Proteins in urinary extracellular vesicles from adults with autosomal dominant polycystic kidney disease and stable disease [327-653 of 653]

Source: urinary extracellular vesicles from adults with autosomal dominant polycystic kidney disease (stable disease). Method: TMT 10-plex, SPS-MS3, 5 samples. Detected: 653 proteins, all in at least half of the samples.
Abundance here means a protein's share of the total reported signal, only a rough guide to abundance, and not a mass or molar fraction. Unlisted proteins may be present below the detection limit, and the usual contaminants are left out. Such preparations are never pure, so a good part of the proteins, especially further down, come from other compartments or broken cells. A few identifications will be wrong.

Rank	Gene	Protein name	Amount (%)
327	B4GAT1	Beta-1,4-glucuronyltransferase 1	0.063
328	SLC23A1	Solute carrier family 23 member 1	0.063
329	ATP6V1E1	V-type proton ATPase subunit E 1	0.062
330	PRDX2	Peroxiredoxin-2	0.062
331	Z9Z054	[CONT] P41361 SWISS-PROT:P41361 (Bos taurus) Antithrombin-III precursor	0.061
332	MUC5B	Mucin-5B	0.061
333	GALNS	N-acetylgalactosamine-6-sulfatase	0.061
334	JCHAIN	Isoform of P01591, Immunoglobulin J chain	0.06
335	JUP	Junction plakoglobin	0.06
336	IGFBP7	Insulin-like growth factor-binding protein 7	0.06
337	STX3	Isoform of Q13277, t-SNARE coiled-coil homology domain-containing protein	0.06
338	ORM1	Alpha-1-acid glycoprotein 1	0.059
339	MPO	Myeloperoxidase	0.059
340	GNG12	Guanine nucleotide-binding protein G(I)/G(S)/G(O) subunit gamma-12	0.058
341	CTSG	Cathepsin G	0.058
342	CHMP4A	Charged multivesicular body protein 4a	0.058
343	UEVLD	Ubiquitin-conjugating enzyme E2 variant 3	0.058
344	IGKV2-30	Immunoglobulin kappa variable 2-30	0.058
345	HEXB	Isoform of P07686, Glyco_hydro_20 domain-containing protein	0.057
346	LBP	Lipopolysaccharide-binding protein	0.057
347	AQP1	Aquaporin-1	0.057
348	AMY2B	Alpha-amylase 2B	0.057
349	CRYL1	Lambda-crystallin homolog	0.057
350	PSMA4	Isoform of P25789, Proteasome endopeptidase complex	0.057
351	SLC3A2	Isoform of P08195, Aamy domain-containing protein	0.056
352	CHMP1A	Isoform of Q9HD42, Charged multivesicular body protein 1a	0.056
353	ELANE	Neutrophil elastase	0.056
354	WDR1	WD repeat-containing protein 1	0.056
355	ANXA13	Annexin A13	0.056
356	GPD1	Glycerol-3-phosphate dehydrogenase [NAD(+)], cytoplasmic	0.056
357	GNAQ	Guanine nucleotide-binding protein G(q) subunit alpha	0.055
358	ITM2B	Integral membrane protein 2B	0.054
359	VIL1	Villin-1	0.054
360	STK24	Serine/threonine-protein kinase 24	0.054
361	GPD1L	Glycerol-3-phosphate dehydrogenase 1-like protein	0.054
362	SPP1	Osteopontin	0.054
363	LUM	Lumican	0.053
364	GNAI2	Guanine nucleotide-binding protein G(i) subunit alpha-2	0.052
365	STXBP2	Syntaxin-binding protein 2	0.052
366	SELENBP1	Methanethiol oxidase	0.052
367	ST13P4	Putative protein FAM10A4	0.052
368	SERPINF2	Alpha-2-antiplasmin	0.052
369	SOD3	Extracellular superoxide dismutase [Cu-Zn]	0.051
370	VPS37B	Isoform of Q9H9H4, VPS37 C-terminal domain-containing protein	0.051
371	TSPAN3	Tetraspanin-3	0.051
372	BDH2	Dehydrogenase/reductase SDR family member 6	0.051
373	TMBIM1	Isoform of Q969X1, Protein lifeguard 3	0.051
374	PSMB7	Proteasome subunit beta type-7	0.051
375	CST3	Cystatin-C	0.051
376	EIF5AL1	Eukaryotic translation initiation factor 5A-1-like	0.05
377	YWHAE	14-3-3 protein epsilon	0.05
378	GAA	Lysosomal alpha-glucosidase	0.049
379	CPNE3	Copine-3	0.049
380	SOD1	Superoxide dismutase [Cu-Zn]	0.048
381	SLK	STE20-like serine/threonine-protein kinase	0.048
382	RAB27A	Ras-related protein Rab-27A	0.048
383	SIAE	Sialate O-acetylesterase	0.048
384	YWHAB	14-3-3 protein beta/alpha	0.047
385	ANXA3	Isoform of P12429, Annexin	0.047
386	CA4	Carbonic anhydrase 4	0.047
387	FUCA1	Tissue alpha-L-fucosidase	0.046
388	CD81	Isoform of P60033, Tetraspanin	0.045
389	PHGDH	D-3-phosphoglycerate dehydrogenase	0.045
390	MOB1B	MOB kinase activator 1B	0.045
391	CFI	Complement factor I	0.045
392	XPNPEP2	Xaa-Pro aminopeptidase 2	0.045
393	SERPINB1	Leukocyte elastase inhibitor	0.045
394	IGKV2-40	Immunoglobulin kappa variable 2-40	0.045
395	PSAP	Isoform of P07602, Prosaposin	0.045
396	CALR	Calreticulin	0.044
397	IGHV3-7	Immunoglobulin heavy variable 3-7	0.044
398	VCL	Vinculin	0.044
399	RHOG	Rho-related GTP-binding protein RhoG	0.043
400	CFD	Complement factor D	0.043
401	LYN	Tyrosine-protein kinase Lyn	0.043
402	PGLYRP2	N-acetylmuramoyl-L-alanine amidase	0.043
403	GALC	Galactocerebrosidase	0.043
404	TUBB4A	Tubulin beta-4A chain	0.043
405	TSPAN8	Tetraspanin-8	0.042
406	CYB561	Isoform of P49447, Cytochrome b561 domain-containing protein	0.042
407	RAB3D	Ras-related protein Rab-3D	0.042
408	PATJ	InaD-like protein	0.042
409	CPQ	Isoform of Q9Y646, Carboxypeptidase Q	0.042
410	BBOX1	Gamma-butyrobetaine dioxygenase	0.042
411	B4GALT1	Beta-1,4-galactosyltransferase 1	0.042
412	LAP3	Cytosol aminopeptidase	0.042
413	BPIFB1	BPI fold-containing family B member 1	0.041
414	CCT3	T-complex protein 1 subunit gamma	0.041
415	NPHS2	Podocin	0.041
416	ATP6V1H	V-type proton ATPase subunit H	0.04
417	DOP1B	Protein DOP1B	0.04
418	APOC1	Isoform of P02654, Apolipoprotein C-I	0.04
419	S100A16	Protein S100-A16	0.04
420	RAB14	Isoform of P61106, Ras-related protein Rab-14	0.039
421	SPARCL1	SPARC-like protein 1	0.039
422	CHMP4C	Charged multivesicular body protein 4c	0.039
423	SGSH	N-sulphoglucosamine sulphohydrolase	0.039
424	C1RL	Complement C1r subcomponent-like protein	0.039
425	ADH5	Alcohol dehydrogenase class-3	0.039
426	LTA4H	Leukotriene A-4 hydrolase	0.038
427	CDH1	Isoform of P12830, Cadherin-1	0.038
428	RNASE2	Non-secretory ribonuclease	0.038
429	GLO1	Lactoylglutathione lyase	0.038
430	SNAP23	Synaptosomal-associated protein 23	0.038
431	SCARB2	Isoform of Q14108, Lysosome membrane protein 2	0.038
432	PTPN13	Tyrosine-protein phosphatase non-receptor type 13	0.038
433	FUCA2	Plasma alpha-L-fucosidase	0.038
434	CLTC	Isoform of Q00610, Clathrin heavy chain	0.038
435	ARHGDIA	Rho GDP-dissociation inhibitor 1	0.037
436	PYGL	Isoform of P06737, Alpha-1,4 glucan phosphorylase	0.037
437	SLC6A19	Isoform of Q695T7, Transporter	0.037
438	PCK1	Phosphoenolpyruvate carboxykinase, cytosolic [GTP]	0.036
439	CAPG	Isoform of P40121, Macrophage-capping protein	0.036
440	RP2	Protein XRP2	0.036
441	FASN	Fatty acid synthase	0.036
442	PCBP1	Poly(rC)-binding protein 1	0.036
443	ARL3	ADP-ribosylation factor-like protein 3	0.036
444	SDF4	Isoform of Q9BRK5, 45 kDa calcium-binding protein	0.035
445	AFM	Afamin	0.035
446	MMP7	Matrilysin	0.035
447	CAB39L	Calcium-binding protein 39-like	0.035
448	VTA1	Isoform of Q9NP79, Chromosome 6 open reading frame 55, isoform CRA_b	0.035
449	CAPZA1	F-actin-capping protein subunit alpha-1	0.035
450	EPX	Eosinophil peroxidase	0.035
451	NIBAN1	Protein Niban 1	0.034
452	PRKACB	cAMP-dependent protein kinase catalytic subunit beta	0.034
453	CAT	Catalase	0.034
454	H1-0	Histone H1.0	0.034
455	RAC2	Ras-related C3 botulinum toxin substrate 2	0.034
456	TUBB	Isoform of P07437, Tubulin beta chain	0.033
457	S100A11	Protein S100-A11	0.033
458	SYTL1	Synaptotagmin-like protein 1	0.032
459	RAB27B	Ras-related protein Rab-27B	0.032
460	RPS2	Isoform of P15880, 40S ribosomal protein S2	0.032
461	NAMPT	Nicotinamide phosphoribosyltransferase	0.032
462	HGD	Homogentisate 1,2-dioxygenase	0.032
463	EIF4G1	Isoform of Q04637, Eukaryotic translation initiation factor 4 gamma 1	0.031
464	H2BC18	Histone H2B type 2-F	0.031
465	MUC6	Isoform of Q6W4X9, Mucin-6	0.031
466	ALDH1L1	Cytosolic 10-formyltetrahydrofolate dehydrogenase	0.031
467	CPM	Carboxypeptidase M	0.03
468	CS	Citrate synthase, mitochondrial	0.03
469	COL18A1	Collagen alpha-1(XVIII) chain	0.03
470	TCP1	T-complex protein 1 subunit alpha	0.03
471	CCT2	T-complex protein 1 subunit beta	0.03
472	AP2B1	Isoform of P63010, Adaptin_N domain-containing protein	0.03
473	PTER	N-acetyltaurine hydrolase	0.03
474	DPYS	Dihydropyrimidinase	0.03
475	ACTA1	Actin, alpha skeletal muscle	0.029
476	EPS8L1	Isoform of Q8TE68, SH3 domain-containing protein	0.029
477	MYO1D	Isoform of O94832, Unconventional myosin-Id	0.029
478	CDC37	Hsp90 co-chaperone Cdc37	0.028
479	SPON2	Spondin-2	0.027
480	TAOK3	Isoform of Q9H2K8, Serine/threonine-protein kinase TAO3	0.027
481	C1QC	Complement C1q subcomponent subunit C	0.027
482	ARPC5	Actin-related protein 2/3 complex subunit 5	0.027
483	PSMA3	Proteasome subunit alpha type-3	0.027
484	VPS35	Vacuolar protein sorting-associated protein 35	0.027
485	ATP6V1B1	Isoform of P15313, Vacuolar proton pump subunit B	0.027
486	YBX1	Isoform of P67809, CSP domain-containing protein	0.026
487	ENSG00000281039	gamma-glutamylcyclotransferase	0.026
488	UPK2	Uroplakin-2	0.026
489	RPS18	Small ribosomal subunit protein uS13	0.026
490	SLC5A1	Sodium/glucose cotransporter 1	0.026
491	PSMC3	26S proteasome regulatory subunit 6A	0.026
492	ARPC2	Actin-related protein 2/3 complex subunit 2	0.025
493	VPS25	Vacuolar protein-sorting-associated protein 25	0.025
494	GALM	Galactose mutarotase	0.025
495	MAN1C1	Mannosyl-oligosaccharide 1,2-alpha-mannosidase IC	0.025
496	SARG	Specifically androgen-regulated gene protein	0.024
497	CD63	Isoform of P08962, Tetraspanin	0.024
498	MYO1B	Isoform of O43795, Unconventional myosin-Ib	0.024
499	HBD	Hemoglobin subunit delta	0.024
500	KIF5B	Kinesin-1 heavy chain	0.024
501	PGM3	Isoform of O95394, Phosphoacetylglucosamine mutase	0.024
502	GPX3	Glutathione peroxidase 3	0.024
503	KRT8	Keratin, type II cytoskeletal 8	0.023
504	TRHDE	Thyrotropin-releasing hormone-degrading ectoenzyme	0.023
505	DDAH1	N(G),N(G)-dimethylarginine dimethylaminohydrolase 1	0.023
506	CAST	Isoform of P20810, Calpastatin	0.023
507	MACROH2A1	Isoform of O75367, Histone H2A	0.022
508	ARG1	Arginase-1	0.022
509	PYGB	Glycogen phosphorylase, brain form	0.022
510	NIBAN2	Protein Niban 2	0.022
511	CMPK1	UMP-CMP kinase	0.022
512	COL6A3	Collagen alpha-3(VI) chain	0.022
513	MXRA5	Matrix-remodeling-associated protein 5	0.021
514	STIP1	Stress-induced-phosphoprotein 1	0.021
515	APEH	Acylamino-acid-releasing enzyme	0.021
516	GANAB	Isoform of Q14697, Gal_mutarotas_2 domain-containing protein	0.021
517	RAB8B	Isoform of Q92930, Ras-related protein Rab-8B	0.021
518	BPI	Bactericidal permeability-increasing protein	0.021
519	BTD	Isoform of P43251, CN hydrolase domain-containing protein	0.021
520	HSP90B1	Endoplasmin	0.02
521	ATIC	Bifunctional purine biosynthesis protein ATIC	0.02
522	Z9Z103	[CONT] P02769 SWISS-PROT:P02769 (Bos taurus) Bovine serum albumin precursor	0.02
523	USP5	Ubiquitin carboxyl-terminal hydrolase 5	0.02
524	PLS3	Isoform of P13797, Plastin-3	0.02
525	ASL	Isoform of P04424, Argininosuccinate lyase	0.019
526	KIF5C	Isoform of O60282, Kinesin-like protein	0.019
527	GSTO1	Glutathione S-transferase omega-1	0.019
528	IDH2	Isocitrate dehydrogenase [NADP], mitochondrial	0.019
529	TTYH3	Isoform of Q9C0H2, Protein tweety homolog	0.019
530	AKR1B1	Aldo-keto reductase family 1 member B1	0.019
531	TAGLN2	Isoform of P37802, Calponin-homology (CH) domain-containing protein	0.019
532	ACSL4	Long-chain-fatty-acid--CoA ligase 4	0.019
533	SMPDL3B	Isoform of Q92485, Metallophos domain-containing protein	0.018
534	CAND1	Isoform of Q86VP6, TIP120 domain-containing protein	0.018
535	HSPA2	Heat shock-related 70 kDa protein 2	0.018
536	HDHD2	Haloacid dehalogenase-like hydrolase domain-containing protein 2	0.018
537	RPS11	Small ribosomal subunit protein uS17	0.018
538	CYBRD1	Plasma membrane ascorbate-dependent reductase CYBRD1	0.018
539	SCIN	Scinderin	0.018
540	AGRN	Agrin	0.018
541	ATP5F1B	Isoform of P06576, AAA domain-containing protein	0.018
542	DDT	Isoform of P30046, D-dopachrome decarboxylase	0.017
543	RPS4X	Small ribosomal subunit protein eS4, X isoform	0.017
544	HINT1	Isoform of P49773, HIT domain-containing protein	0.017
545	GSTM5	Isoform of P46439, Glutathione S-transferase	0.017
546	CAMP	Cathelicidin antimicrobial peptide	0.017
547	ENPP6	Glycerophosphocholine cholinephosphodiesterase ENPP6	0.017
548	SMS	Spermine synthase	0.016
549	FLOT1	Isoform of O75955, Flotillin	0.016
550	C6	Complement component C6	0.016
551	ALDH9A1	4-trimethylaminobutyraldehyde dehydrogenase	0.016
552	MYH10	Myosin-10	0.016
553	RAB5B	Ras-related protein Rab-5B	0.016
554	MTHFD1	C-1-tetrahydrofolate synthase, cytoplasmic	0.016
555	TOLLIP	Toll-interacting protein	0.016
556	AMY1A	Alpha-amylase 1	0.016
557	CSTB	Cystatin-B	0.016
558	RAB3B	Ras-related protein Rab-3B	0.016
559	NCKAP1	Nck-associated protein 1	0.016
560	OLA1	Obg-like ATPase 1	0.015
561	H1-2	Histone H1.2	0.015
562	MEGF8	Multiple epidermal growth factor-like domains protein 8	0.015
563	PRKCD	Protein kinase C delta type	0.015
564	RAB8A	Ras-related protein Rab-8A	0.015
565	PPIL1	Peptidyl-prolyl cis-trans isomerase-like 1	0.015
566	RAB1A	Ras-related protein Rab-1A	0.015
567	GBA	Isoform of P04062, Glucosylceramidase	0.015
568	PSMB3	Proteasome subunit beta type-3	0.015
569	RAB3A	Isoform of P20336, Ras-related protein Rab-3A	0.015
570	PBLD	Phenazine biosynthesis-like domain-containing protein	0.014
571	SERPINB5	Serpin B5	0.014
572	SLC36A2	Proton-coupled amino acid transporter 2	0.014
573	ACTR2	Actin-related protein 2	0.014
574	EEF1G	Elongation factor 1-gamma	0.014
575	PPP1CB	Isoform of P62140, Serine/threonine-protein phosphatase	0.014
576	CRYZ	Isoform of Q08257, PKS_ER domain-containing protein	0.014
577	PROM2	Prominin-2	0.014
578	RPS24	Isoform of P62847, 40S ribosomal protein S24	0.014
579	IGHG4	Immunoglobulin heavy constant gamma 4	0.014
580	RNH1	Ribonuclease inhibitor	0.014
581	CCT7	Isoform of Q99832, T-complex protein 1 subunit eta	0.013
582	PON1	Serum paraoxonase/arylesterase 1	0.013
583	EIF5	Eukaryotic translation initiation factor 5	0.013
584	ACTR3	Actin-related protein 3	0.013
585	UGP2	Isoform of Q16851, UTP--glucose-1-phosphate uridylyltransferase	0.013
586	DCDC2	Doublecortin domain-containing protein 2	0.013
587	Z9Z117	[CONT] P01045-1 SWISS-PROT:P01045-1 (Bos taurus) Isoform HMW of Kininogen-2 precursor	0.013
588	IGHA2	Isoform of P01877, Immunoglobulin heavy constant alpha 2	0.013
589	PTPRJ	Isoform of Q12913, Receptor-type tyrosine-protein phosphatase eta	0.013
590	SNCG	Gamma-synuclein	0.013
591	MAN2B1	Lysosomal alpha-mannosidase	0.012
592	ORM2	Alpha-1-acid glycoprotein 2	0.012
593	PPP1R7	Isoform of Q15435, Protein phosphatase 1 regulatory subunit 7	0.012
594	BPIFB2	BPI fold-containing family B member 2	0.012
595	ERO1A	ERO1-like protein alpha	0.011
596	RHCG	Ammonium transporter Rh type C	0.011
597	APCS	Serum amyloid P-component	0.011
598	STX7	Syntaxin-7	0.011
599	PGM1	Phosphoglucomutase-1	0.011
600	TUBB6	Tubulin beta-6 chain	0.011
601	GLOD4	Isoform of Q9HC38, Glyoxalase domain-containing protein 4	0.011
602	MLPH	Isoform of Q9BV36, Melanophilin	0.01
603	PDCD6	Programmed cell death protein 6	0.01
604	SPTAN1	Isoform of Q13813, Spectrin alpha chain, non-erythrocytic 1	0.01
605	TRIP10	Cdc42-interacting protein 4	0.01
606	YWHAQ	14-3-3 protein theta	0.01
607	CLTRN	Collectrin	0.0099
608	BLVRB	Flavin reductase (NADPH)	0.0098
609	GLIPR2	Golgi-associated plant pathogenesis-related protein 1	0.0098
610	YES1	Isoform of P07947, Tyrosine-protein kinase	0.0097
611	H2AC20	Histone H2A type 2-C	0.0096
612	ANO6	Anoctamin-6	0.0094
613	ARF4	Isoform of P18085, ADP-ribosylation factor 4	0.0093
614	GNA11	Guanine nucleotide-binding protein subunit alpha-11	0.0092
615	RAP1A	Ras-related protein Rap-1A	0.009
616	GPX4	Isoform of P36969, Glutathione peroxidase	0.0089
617	Z9Z025	[CONT] P78385 SWISS-PROT:P78385 Keratin, type II cuticular Hb3 (Hair keratin, type II Hb3)	0.0088
618	CRYM	Isoform of Q14894, Ketimine reductase mu-crystallin	0.0087
619	FLNB	Filamin-B	0.0086
620	CTSZ	Cathepsin Z	0.0084
621	PEF1	Peflin	0.008
622	GNAI3	Guanine nucleotide-binding protein G(i) subunit alpha-3	0.0079
623	CPN1	Carboxypeptidase N catalytic chain	0.0078
624	EIF3J	Eukaryotic translation initiation factor 3 subunit J	0.0077
625	CYFIP1	Cytoplasmic FMR1-interacting protein 1	0.0076
626	H3-4	Histone H3.1t	0.0076
627	SAMM50	Sorting and assembly machinery component 50 homolog	0.0075
628	PACSIN2	Isoform of Q9UNF0, Protein kinase C and casein kinase substrate in neurons protein 2	0.0074
629	SLC17A5	Sialin	0.0073
630	STK25	Serine/threonine-protein kinase 25	0.0071
631	GDI1	Rab GDP dissociation inhibitor alpha	0.0065
632	ITGB1	Integrin beta-1	0.0061
633	H2AZ2	Histone H2A.V	0.0061
634	SFN	14-3-3 protein sigma	0.006
635	AP1B1	Isoform of Q10567, Adaptin_N domain-containing protein	0.006
636	BCAS1	Isoform of O75363, Breast carcinoma-amplified sequence 1	0.0059
637	FBLN2	Fibulin-2	0.0059
638	CPN2	Carboxypeptidase N subunit 2	0.0057
639	PFN2	Profilin-2	0.0049
640	MAGED2	Isoform of Q9UNF1, MAGE domain-containing protein	0.0048
641	NDRG1	Protein NDRG1	0.0046
642	DSG3	Desmoglein-3	0.0041
643	ATP6V1C1	V-type proton ATPase subunit C 1	0.0041
644	Z9Z004		0.0038
645	ALDOC	Fructose-bisphosphate aldolase C	0.0033
646	PPP2R1A	Serine/threonine-protein phosphatase 2A 65 kDa regulatory subunit A alpha isoform	0.003
647	PRKACA	cAMP-dependent protein kinase catalytic subunit alpha	0.003
648	IGHG3	Immunoglobulin heavy constant gamma 3	0.0029
649	DYNC1I2	Isoform of Q13409, Cytoplasmic dynein 1 intermediate chain 2	0.0028
650	ATP6V1B2	V-type proton ATPase subunit B, brain isoform	0.0026
651	HSPD1	60 kDa heat shock protein, mitochondrial	0.002
652	CLCA4	Calcium-activated chloride channel regulator 4	0.0016
653	CRNN	Cornulin	0.0015